== Cyclin K (CCNK), Chlorocebus sabaeus ==

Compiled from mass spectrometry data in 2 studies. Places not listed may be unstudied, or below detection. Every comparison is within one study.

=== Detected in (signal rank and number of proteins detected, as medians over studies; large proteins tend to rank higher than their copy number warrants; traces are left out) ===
- Vero E6 cells (Chlorocebus sabaeus with Severe acute respiratory syndrome coronavirus 2); rank 3700 of 6100 (1 study)
- COS-7 cells; rank 4600 of 7900 (1 study)
- Vero E6 cells; rank 4100 of 6100 (1 study)